## LOC106570648 (Serine/arginine-rich splicing factor 4-like), Salmo salar [A0A1S3M6K1]

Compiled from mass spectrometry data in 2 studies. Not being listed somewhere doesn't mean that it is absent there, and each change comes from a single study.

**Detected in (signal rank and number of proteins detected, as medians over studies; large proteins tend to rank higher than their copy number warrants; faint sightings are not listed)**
• cerebellum	rank 1100 of 9300 (1 study)
• pituitary gland	rank 1300 of 9400 (1 study)
• skin mucus	rank 490 of 860 (1 study)
• telencephalon	rank 2600 of 9700 (1 study)
• optic tectum	rank 2800 of 9400 (1 study)
• medulla oblongata	rank 4500 of 9100 (1 study)